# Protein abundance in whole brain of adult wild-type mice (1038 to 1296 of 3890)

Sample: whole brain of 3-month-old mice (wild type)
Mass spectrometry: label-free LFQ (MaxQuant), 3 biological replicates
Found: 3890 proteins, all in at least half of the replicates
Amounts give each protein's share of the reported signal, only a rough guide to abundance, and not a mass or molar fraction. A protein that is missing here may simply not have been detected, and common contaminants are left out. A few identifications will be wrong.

E3 ubiquitin-protein ligase UBR4 (Ubr4)  150 ppm
Prolyl endopeptidase (Prep)  150 ppm
Epidermal growth factor receptor substrate 15-like 1 (Eps15l1)  150 ppm
Inositol polyphosphate-4-phosphatase type I A (Inpp4a)  150 ppm
Alpha-centractin (Actr1a)  150 ppm
Tetraspanin-2 (Tspan2)  150 ppm
NADH dehydrogenase [ubiquinone] 1 alpha subcomplex subunit 3 (Ndufa3)  150 ppm
Protein Ppp1r9a (Ppp1r9a)  150 ppm
Medium-chain acyl-CoA ligase ACSF2, mitochondrial (Acsf2)  150 ppm
Serine hydrolase RBBP9 (Rbbp9)  150 ppm
Dual specificity protein phosphatase 3 (Dusp3)  150 ppm
Histidine--tRNA ligase, cytoplasmic (Hars1)  150 ppm
Dystonin (Dst)  150 ppm
Ran-specific GTPase-activating protein (Ranbp1)  150 ppm
Peroxisomal multifunctional enzyme type 2 (Hsd17b4)  150 ppm
Large ribosomal subunit protein uL15 (Rpl27a)  150 ppm
Phosphatidylinositol-3-phosphatase SAC1 (Sacm1l)  150 ppm
WD repeat-containing protein 37 (Wdr37)  150 ppm
Phospholipid hydroperoxide glutathione peroxidase GPX4 (Gpx4)  150 ppm
Probable ATP-dependent RNA helicase DDX17 (Ddx17)  150 ppm
SH3 and multiple ankyrin repeat domains protein 1 (Shank1)  150 ppm
Tumor protein D54 (Tpd52l2)  150 ppm
Beta-arrestin-1 (Arrb1)  150 ppm
NADPH--cytochrome P450 reductase (Por)  150 ppm
Large ribosomal subunit protein eL6 (Rpl6)  150 ppm
Exportin-1 (Xpo1)  150 ppm
Large ribosomal subunit protein eL22 (Rpl22)  150 ppm
Actin-related protein 3B (Actr3b)  150 ppm
Protein Ppp2r5d (Ppp2r5d)  150 ppm
5'(3')-deoxyribonucleotidase, cytosolic type (Nt5c)  150 ppm
Beta-spectrin 4 (Sptbn4)  150 ppm
Elongin-B (Elob)  150 ppm
Vesicle-associated membrane protein 2 (Vamp2)  150 ppm
Mitochondrial glutamate carrier 2 (Slc25a18)  140 ppm
Microtubule-associated protein RP/EB family member 1 (Mapre1)  140 ppm
Erlin-2 (Erlin2)  140 ppm
Synaptobrevin homolog YKT6 (Ykt6)  140 ppm
Syntaxin-12 (Stx12)  140 ppm
[Pyruvate dehydrogenase (acetyl-transferring)] kinase isozyme 3, mitochondrial (Pdk3)  140 ppm
Alpha-1,3/1,6-mannosyltransferase ALG2 (Alg2)  140 ppm
Serine/threonine-protein phosphatase 2A 56 kDa regulatory subunit epsilon isoform (Ppp2r5e)  140 ppm
Cytoplasmic dynein 1 intermediate chain 1 (Dync1i1)  140 ppm
COP9 signalosome complex subunit 1 (Gps1)  140 ppm
AP-1 complex subunit mu-1 (Ap1m1)  140 ppm
Dynamin-2 (Dnm2)  140 ppm
Serine/arginine-rich splicing factor 3 (Srsf3)  140 ppm
MAP kinase-activating death domain protein (Madd)  140 ppm
Thioredoxin reductase 1, cytoplasmic (Txnrd1)  140 ppm
Inositol-trisphosphate 3-kinase A (Itpka)  140 ppm
Toll-interacting protein (Tollip)  140 ppm
26S proteasome non-ATPase regulatory subunit 14 (Psmd14)  140 ppm
ATP synthase F(0) complex subunit k, mitochondrial (Atp5mk)  140 ppm
NADH-ubiquinone oxidoreductase chain 2 (mt-Nd2)  140 ppm
RNA-binding protein 3 (Rbm3)  140 ppm
Ermin (Ermn)  140 ppm
Large ribosomal subunit protein eL30 (Rpl30)  140 ppm
MICOS complex subunit Mic25 (Chchd6)  140 ppm
Peptidyl-prolyl cis-trans isomerase FKBP3 (Fkbp3)  140 ppm
Enolase-phosphatase E1 (Enoph1)  140 ppm
Cullin-3 (Cul3)  140 ppm
Lymphocyte antigen 6H (Ly6h)  140 ppm
Programmed cell death protein 6 (Pdcd6)  140 ppm
cAMP-dependent protein kinase catalytic subunit alpha (Prkaca)  140 ppm
Proteasome subunit alpha type-3 (Psma3)  140 ppm
Proliferation-associated protein 2G4 (Pa2g4)  140 ppm
Geranylgeranyl transferase type-2 subunit alpha (Rabggta)  140 ppm
Microtubule cross-linking factor 3 (Mtcl3)  140 ppm
Leukocyte surface antigen CD47 (Cd47)  140 ppm
Mitochondrial inner membrane m-AAA protease component AFG3L2 (Afg3l2)  140 ppm
Prenylcysteine oxidase 1 (Pcyox1)  140 ppm
KH domain-containing, RNA-binding, signal transduction-associated protein 1 (Khdrbs1)  140 ppm
Calcium/calmodulin-dependent protein kinase type IV (Camk4)  140 ppm
Synapsin-3 (Syn3)  140 ppm
Eukaryotic translation initiation factor 4 gamma 1 (Eif4g1)  140 ppm
Copper transport protein ATOX1 (Atox1)  140 ppm
[Pyruvate dehydrogenase (acetyl-transferring)] kinase isozyme 2, mitochondrial (Pdk2)  140 ppm
Pre-mRNA-processing-splicing factor 8 (Prpf8)  140 ppm
Protein arginine N-methyltransferase 1 (Prmt1)  140 ppm
Sorting nexin-12 (Snx12)  140 ppm
Glutathione S-transferase omega-1 (Gsto1)  140 ppm
U5 small nuclear ribonucleoprotein 200 kDa helicase (Snrnp200)  140 ppm
COP9 signalosome complex subunit 7a (Cops7a)  140 ppm
Protein disulfide-isomerase A6 (Pdia6)  140 ppm
Phosphatidate cytidylyltransferase 2 (Cds2)  140 ppm
Aflatoxin B1 aldehyde reductase member 2 (Akr7a2)  140 ppm
Serine/threonine-protein phosphatase PP1-alpha catalytic subunit (Ppp1ca)  140 ppm
Large ribosomal subunit protein eL21 (Rpl21)  130 ppm
Lupus La protein homolog (Ssb)  130 ppm
Tropomyosin alpha-1 chain (Tpm1)  130 ppm
Aminopeptidase B (Rnpep)  130 ppm
Polypyrimidine tract-binding protein 2 (Ptbp2)  130 ppm
Centromere protein V (Cenpv)  130 ppm
Cystatin-B (Cstb)  130 ppm
Glutaredoxin-3 (Glrx3)  130 ppm
Syntaxin-binding protein 5-like (Stxbp5l)  130 ppm
Intersectin-1 (Itsn1)  130 ppm
2,4-dienoyl-CoA reductase [(3E)-enoyl-CoA-producing], mitochondrial (Decr1)  130 ppm
Myotubularin-related protein 5 (Sbf1)  130 ppm
RNA transcription, translation and transport factor protein (RTRAF)  130 ppm
COP9 signalosome complex subunit 3 (Cops3)  130 ppm
Mitochondrial amidoxime reducing component 2 (Mtarc2)  130 ppm
Interleukin enhancer-binding factor 2 (Ilf2)  130 ppm
CYFIP-related Rac1 interactor A (Cyria)  130 ppm
Serine/arginine-rich splicing factor 1 (Srsf1)  130 ppm
Cytosol aminopeptidase (Lap3)  130 ppm
Vesicular glutamate transporter 2 (Slc17a6)  130 ppm
Protein transport protein Sec31A (Sec31a)  130 ppm
Importin-7 (Ipo7)  130 ppm
Prosaposin (Psap)  130 ppm
ADP-ribosylation factor 6 (Arf6)  130 ppm
Peptidyl-prolyl cis-trans isomerase NIMA-interacting 1 (Pin1)  130 ppm
Ubiquitin carboxyl-terminal hydrolase isozyme L3 (Uchl3/Uchl4)  130 ppm
RNA-binding protein FUS (Fus)  130 ppm
ATP-sensitive inward rectifier potassium channel 10 (Kcnj10)  130 ppm
Hyaluronan and proteoglycan link protein 4 (Hapln4)  130 ppm
Monofunctional C1-tetrahydrofolate synthase, mitochondrial (Mthfd1l)  130 ppm
Histone-lysine N-methyltransferase SETD7 (Setd7)  130 ppm
General vesicular transport factor p115 (Uso1)  130 ppm
Coatomer subunit beta (Copb1)  130 ppm
Mannose-6-phosphate isomerase (Mpi)  130 ppm
Hepatocyte growth factor-regulated tyrosine kinase substrate (Hgs)  130 ppm
Heterogeneous nuclear ribonucleoprotein D-like (Hnrnpdl)  130 ppm
SH3 and multiple ankyrin repeat domains protein 3 (Shank3)  130 ppm
Cyclin-dependent kinase 5 (Cdk5)  130 ppm
Heterogeneous nuclear ribonucleoprotein H2 (Hnrnph2)  130 ppm
Alpha-actinin-2 (Actn2)  130 ppm
Glycerol kinase (Gk)  130 ppm
26S proteasome non-ATPase regulatory subunit 12 (Psmd12)  130 ppm
Inositol polyphosphate 1-phosphatase (Inpp1)  130 ppm
Ubiquitin-like protein NEDD8 (Nedd8)  130 ppm
Pyridoxal phosphate homeostasis protein (Plpbp)  130 ppm
Eukaryotic translation initiation factor 1 (Eif1)  130 ppm
Thioredoxin-related transmembrane protein 4 (Tmx4)  130 ppm
Peptidyl-prolyl cis-trans isomerase FKBP2 (Fkbp2)  130 ppm
Abl interactor 2 (Abi2)  130 ppm
Medium-chain specific acyl-CoA dehydrogenase, mitochondrial (Acadm)  130 ppm
Proteasome subunit beta type-4 (Psmb4)  130 ppm
Large ribosomal subunit protein uL5 (Rpl11)  130 ppm
Kinesin-1 heavy chain (Kif5b)  130 ppm
Cold shock domain-containing protein E1 (Csde1)  120 ppm
Serine/threonine-protein kinase mTOR (Mtor)  120 ppm
COP9 signalosome complex subunit 5 (Cops5)  120 ppm
Phenylalanine--tRNA ligase alpha subunit (Farsa)  120 ppm
Eukaryotic translation initiation factor 4B (Eif4b)  120 ppm
Traf2 and NCK-interacting protein kinase (Tnik)  120 ppm
Protein phosphatase 1A (Ppm1a)  120 ppm
Serine protease inhibitor A3K (Serpina3k)  120 ppm
Vesicle-trafficking protein SEC22b (Sec22b)  120 ppm
Neuronal membrane glycoprotein M6-b (Gpm6b)  120 ppm
Hepatoma-derived growth factor (Hdgf)  120 ppm
Rho guanine nucleotide exchange factor 7 (Arhgef7)  120 ppm
Neuroligin-3 (Nlgn3)  120 ppm
RuvB-like 1 (Ruvbl1)  120 ppm
Guanine nucleotide-binding protein subunit alpha-13 (Gna13)  120 ppm
Acyl-coenzyme A thioesterase 11 (Acot11)  120 ppm
Heat shock-related 70 kDa protein 2 (Hspa2)  120 ppm
MICOS complex subunit Mic26 (Apoo)  120 ppm
Homer protein homolog 3 (Homer3)  120 ppm
Protein Tfg (Tfg)  120 ppm
Endoplasmic reticulum resident protein 44 (Erp44)  120 ppm
Plexin-A4 (Plxna4)  120 ppm
Receptor accessory protein 5, isoform CRA_a (Reep5)  120 ppm
Elongin-C (Eloc)  120 ppm
Leukocyte elastase inhibitor A (Serpinb1a)  120 ppm
Chloride intracellular channel protein 4 (Clic4)  120 ppm
Heme oxygenase 2 (Hmox2)  120 ppm
Eukaryotic translation initiation factor 2 subunit 3, X-linked (Eif2s3x)  120 ppm
Rab3 GTPase-activating protein non-catalytic subunit (Rab3gap2)  120 ppm
Receptor-type tyrosine-protein phosphatase S (Ptprs)  120 ppm
Phosphatidylinositol 5-phosphate 4-kinase type-2 alpha (Pip4k2a)  120 ppm
Secretory carrier-associated membrane protein 5 (Scamp5)  120 ppm
ELAV-like protein 1 (Elavl1)  120 ppm
Heterogeneous nuclear ribonucleoprotein A/B (Hnrnpab)  120 ppm
Elongation factor Ts, mitochondrial (Tsfm)  120 ppm
Ferrochelatase, mitochondrial (Fech)  120 ppm
Phosphatidylinositol 5-phosphate 4-kinase type-2 gamma (Pip4k2c)  120 ppm
cAMP and cAMP-inhibited cGMP 3',5'-cyclic phosphodiesterase 10A (Pde10a)  120 ppm
Na(+)/H(+) exchange regulatory cofactor NHE-RF1 (Nherf1)  120 ppm
Coatomer subunit alpha (Copa)  120 ppm
Biliverdin reductase A (Blvra)  120 ppm
EH domain-containing protein 1 (Ehd1)  120 ppm
Glutamate receptor ionotropic, NMDA 1 (Grin1)  120 ppm
Cullin-2 (Cul2)  120 ppm
Acid ceramidase (Asah1)  120 ppm
Large ribosomal subunit protein eL18 (Rpl18)  120 ppm
Caytaxin (Atcay)  120 ppm
Sorting nexin-1 (Snx1)  120 ppm
Large ribosomal subunit protein eL20 (Rpl18a)  120 ppm
Acylphosphatase-1 (Acyp1)  120 ppm
Heat shock protein 75 kDa, mitochondrial (Trap1)  120 ppm
Tripeptidyl-peptidase 1 (Tpp1)  120 ppm
SERPINE1 mRNA-binding protein 1 (Serbp1)  110 ppm
14 kDa phosphohistidine phosphatase (Phpt1)  110 ppm
Arginine--tRNA ligase, cytoplasmic (Rars1)  110 ppm
Chondroitin sulfate proteoglycan 5 (Cspg5)  110 ppm
Eukaryotic translation initiation factor 2 subunit 1 (Eif2s1)  110 ppm
Glutaredoxin-1 (Glrx)  110 ppm
Small ribosomal subunit protein uS19 (Rps15)  110 ppm
Leucine-rich repeat LGI family member 3 (Lgi3)  110 ppm
Mitofusin-2 (Mfn2)  110 ppm
NADH dehydrogenase [ubiquinone] 1 beta subcomplex subunit 6 (Ndufb6)  110 ppm
WW domain-binding protein 2 (Wbp2)  110 ppm
Heterogeneous nuclear ribonucleoprotein L-like (Hnrnpll)  110 ppm
Voltage-dependent L-type calcium channel subunit beta-4 (Cacnb4)  110 ppm
Short/branched chain specific acyl-CoA dehydrogenase, mitochondrial (Acadsb)  110 ppm
ADP-ribosylation factor-like protein 3 (Arl3)  110 ppm
Eukaryotic translation initiation factor 3 subunit F (Eif3f)  110 ppm
Alpha-endosulfine (Ensa)  110 ppm
ATPase GET3 (Get3)  110 ppm
Calumenin (Calu)  110 ppm
Small glutamine-rich tetratricopeptide repeat-containing protein alpha (Sgta)  110 ppm
Diacylglycerol kinase beta (Dgkb)  110 ppm
cAMP-dependent protein kinase type I-alpha regulatory subunit (Prkar1a)  110 ppm
Fatty acid-binding protein, brain (Fabp7)  110 ppm
Serine/arginine-rich splicing factor 2 (Srsf2)  110 ppm
Ubiquitin carboxyl-terminal hydrolase 7 (Usp7)  110 ppm
Aldehyde dehydrogenase X, mitochondrial (Aldh1b1)  110 ppm
Neuronal pentraxin receptor (Nptxr)  110 ppm
Mitochondrial pyruvate carrier 2 (Mpc2)  110 ppm
SLIT-ROBO Rho GTPase-activating protein 3 (Srgap3)  110 ppm
Actin-binding LIM protein 2 (Ablim2)  110 ppm
UDP-glucose:glycoprotein glucosyltransferase 1 (Uggt1)  110 ppm
Chromobox protein homolog 3 (Cbx3)  110 ppm
Hsp90 co-chaperone Cdc37 (Cdc37)  110 ppm
Cadherin-2 (Cdh2)  110 ppm
Regulator of G-protein signaling 6 (Rgs6)  110 ppm
Mitochondrial fission factor (Mff)  110 ppm
Heterogeneous nuclear ribonucleoprotein Q (Syncrip)  110 ppm
Guanine nucleotide-binding protein G(I)/G(S)/G(O) subunit gamma-7 (Gng7)  110 ppm
Membrane-associated phosphatidylinositol transfer protein 1 (Pitpnm1)  110 ppm
Ataxin-10 (Atxn10)  110 ppm
Ras-related protein Rap-1A (Rap1a)  110 ppm
Small ribosomal subunit protein eS25 (Rps25)  110 ppm
Protein transport protein Sec23A (Sec23a)  110 ppm
Histone H1.0 (H1-0)  110 ppm
Calpain small subunit 1 (Capns1)  110 ppm
GRIP1-associated protein 1 (Gripap1)  110 ppm
Protein O-GlcNAcase (Oga)  110 ppm
BTB/POZ domain-containing protein 17 (Btbd17)  110 ppm
Fibronectin type III and SPRY domain-containing protein 1 (Fsd1)  110 ppm
Small ribosomal subunit protein uS11 (Rps14)  110 ppm
Tubulin-specific chaperone A (Tbca)  110 ppm
Signal transducing adapter molecule 1 (Stam)  110 ppm
NADH dehydrogenase [ubiquinone] 1 beta subcomplex subunit 11, mitochondrial (Ndufb11)  110 ppm
Leucine-rich repeat-containing protein 59 (Lrrc59)  110 ppm
Phospholipid transfer protein C2CD2L (C2cd2l)  110 ppm
6-phosphogluconolactonase (Pgls)  110 ppm
Alpha-2-HS-glycoprotein (Ahsg)  110 ppm
Methyl-CpG-binding protein 2 (Mecp2)  110 ppm
Large ribosomal subunit protein eL13 (Rpl13)  110 ppm
Arf-GAP with GTPase, ANK repeat and PH domain-containing protein 2 (Agap2)  110 ppm
NIF3-like protein 1 (Nif3l1)  110 ppm
Synaptotagmin-7 (Syt7)  110 ppm
Eukaryotic translation initiation factor 3 subunit A (Eif3a)  110 ppm
Dipeptidyl peptidase 3 (Dpp3)  110 ppm
Annexin A2 (Anxa2)  110 ppm
Enoyl-[acyl-carrier-protein] reductase, mitochondrial (Mecr)  110 ppm
Glycylpeptide N-tetradecanoyltransferase 1 (Nmt1)  110 ppm
Very long-chain specific acyl-CoA dehydrogenase, mitochondrial (Acadvl)  110 ppm